# Mycobacterium tuberculosis Uncharacterized protein Rv0569 (Rv0569) [P9WM83]

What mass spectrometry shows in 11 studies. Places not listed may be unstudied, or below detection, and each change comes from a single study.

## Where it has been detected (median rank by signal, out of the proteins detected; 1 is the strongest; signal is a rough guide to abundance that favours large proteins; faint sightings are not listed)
- cultured cells  #220 of 2000 (10 studies, middle half 190 to 420)

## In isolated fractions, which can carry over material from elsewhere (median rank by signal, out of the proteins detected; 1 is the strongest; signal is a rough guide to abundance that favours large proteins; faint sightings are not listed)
- cultured cells, culture medium  #49 of 780 (1 study)

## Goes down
- Mycobacterium tuberculosis H37Ra cells grown in 7H9 medium with OADC | corramycin (0.125x MIC, 5 d) vs DMSO | 3.8-fold (n=4)
- cell lysate of Mycobacterium tuberculosis clinical isolate S169 cultures | acid stress pH 4.5 vs pH 6.5 | 34-fold (n=3)
- culture filtrate of Mycobacterium tuberculosis clinical isolate S169 cultures | acid stress pH 4.5 vs pH 6.5 | 2.5-fold (n=3)
- culture supernatant of Mycobacterium tuberculosis | streptomycin and telaprevir vs streptomycin alone | 1.7-fold (n=3)